**Cav1 (Caveolin-1), Rattus norvegicus**

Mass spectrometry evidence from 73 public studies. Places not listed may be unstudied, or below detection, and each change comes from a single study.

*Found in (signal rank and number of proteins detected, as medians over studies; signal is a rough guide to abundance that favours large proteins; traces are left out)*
- lung [#200 of 5100 (3 studies, 31 to 720)]
- bone marrow mesenchymal stromal cells [#270 of 7300 (1 study)]
- left ventricle [#270 of 5400 (1 study)]
- left atrium [#340 of 5600 (1 study)]
- colon [#200 of 1800 (1 study)]
- right atrium [#380 of 5700 (1 study)]
- right ventricle [#290 of 3200 (2 studies, 220 to 360)]
- biotube graft [#220 of 1600 (1 study)]
- heart left ventricle [#330 of 3300 (5 studies, 280 to 650)]
- tendon [#93 of 220 (1 study)]
- periodontal ligament [#98 of 190 (1 study)]
- glomerulus [#560 of 6200 (1 study)]
- heart [#350 of 2000 (12 studies, middle half 280 to 430)]
- astrocytes [#380 of 2200 (2 studies, 250 to 510)]
- skeletal muscle [#460 of 2600 (2 studies, 220 to 700)]
- cochlea [#420 of 2000 (1 study)]
- muscle [#390 of 1400 (1 study)]
- C6 cells [#350 of 1100 (2 studies, 210 to 490)]
- prostate [#730 of 3900 (1 study)]
- kidney tubules [#970 of 5900 (1 study)]
- heart ventricle [#600 of 2100 (1 study)]
- cardiomyocyte-neuron co-culture [#650 of 2500 (1 study)]
- spleen [#690 of 2600 (1 study)]
- submandibular gland [#920 of 4700 (1 study)]
- R28 cells [#920 of 4200 (1 study)]
- skin [#440 of 780 (1 study)]
- testis [#890 of 3000 (4 studies, 440 to 2300)]
- cardiac fibroblasts [#930 of 2800 (1 study)]
- lateral septum [#1100 of 3800 (1 study)]
- cardiomyocytes [#1200 of 3500 (4 studies, 640 to 1900)]
- Sertoli cells [#1400 of 4400 (1 study)]
- brain [#1100 of 2800 (5 studies, 730 to 1900)]
- plantaris muscle [#730 of 1100 (1 study)]
- trigeminal ganglion [#1600 of 4800 (1 study)]
- atrial cardiomyocytes [#1500 of 4400 (1 study)]
- kidney [#1600 of 4000 (6 studies, 1000 to 3500)]
- spinal cord [#2200 of 5500 (4 studies, 1300 to 3900)]
- hippocampus [#2800 of 8000 (3 studies, 2300 to 3400)]
- neurointermediate lobe of pituitary [#2700 of 7400 (2 studies, 2400 to 3100)]
- oligodendrocyte precursor cells [#2000 of 3400 (1 study)]
- liver [#2600 of 5200 (2 studies, 590 to 4700)]
- neocortex [#2200 of 3300 (1 study)]
- frontal cortex [#3400 of 6700 (1 study)]
- medial prefrontal cortex [#3000 of 4500 (1 study)]
- medial amygdala [#3000 of 4500 (1 study)]
- cerebellum molecular layer [#3500 of 5100 (1 study)]

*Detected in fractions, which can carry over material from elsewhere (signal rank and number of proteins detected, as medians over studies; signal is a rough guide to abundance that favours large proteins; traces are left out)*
- L6 myoblasts, membranes [#66 of 6200 (1 study)]
- spermatids, manchette [#370 of 1700 (1 study)]
- right ventricle, mitochondria [#470 of 2500 (1 study)]

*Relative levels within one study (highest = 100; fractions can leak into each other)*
- lung 100, heart 67, skeletal muscle 38, testis 8, down to kidney 3
- lung 100, skeletal muscle 28, testis 6, kidney 3
- microvascular fragment spheroids 100, angiotumoroids 40, tumor cell spheroids 25

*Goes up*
- 15 days vs day of myocardial infarction, untreated [heart tissue of rats]: 1.9-fold (n=3)
- NHE6 knockout vs wild type [hippocampus of 8.5-month-old male rats]: 1.3-fold (n=7)
- Tbx18 transduction vs GFP transduction [neonatal rat ventricular myocytes in culture]: 1.6-fold (n=5)

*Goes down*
- angiotumoroid (tumor cells plus microvascular fragments) vs microvascular fragment spheroid [angiotumoroids of primary rat breast tumor cells co-cultured with adipose-derived microvascular fragments in low-attachment culture vs spheroids of rat adipose-derived microvascular fragments grown in low-attachment culture]: 2.5-fold (n=4)
- TNBS-induced ulcerative colitis vs untreated control [colon tissue of rats]: 1.9-fold (n=3)
- 3 days of differentiation vs undifferentiated myoblasts [membrane-enriched fraction of rat L6 myoblast cell line differentiated into myotubes]: 1.4-fold (n=3)
- 7-day myotubes vs undifferentiated myoblasts [membrane-enriched fraction of rat L6 myoblast cell line differentiated into myotubes]: 1.6-fold (n=3)
- 3D spheroid culture vs 2D monolayer culture [primary cells from DMBA-induced mammary tumours of female Wistar rats, expanded in culture]: 2-fold (n=5)

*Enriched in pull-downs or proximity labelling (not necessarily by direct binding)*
- PDE2A2-mCherry pull-down vs mCherry alone [RFP-Trap pull-downs from neonatal rat ventricular myocytes]: 520-fold (n=3)
- PDE3A1-mCherry pull-down vs mCherry alone [RFP-Trap pull-downs from neonatal rat ventricular myocytes]: 480-fold (n=3)

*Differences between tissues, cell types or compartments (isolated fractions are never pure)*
- brain vs liver [Rattus norvegicus]: quantified only in brain (n=3)
- cardiac fibroblasts vs cardiomyocytes [Rattus norvegicus]: 3.7-fold higher (n=3)
- kidney vs lung [Rattus norvegicus]: 29-fold lower (n=8, technical repeats)
- liver vs brain [Rattus norvegicus]: 6.1-fold lower (n=8, technical repeats)
- lung vs kidney [Rattus norvegicus]: 35-fold higher (n=4)
- skeletal muscle vs liver, both fresh frozen [Rattus norvegicus]: quantified only in muscle frozen (n=4)
- leg muscle vs kidney [Rattus norvegicus]: 11-fold higher (n=4)
- testis vs liver, both fresh frozen [Rattus norvegicus]: quantified only in testis frozen (n=4)
- testis vs kidney [Rattus norvegicus]: 2.1-fold higher (n=4)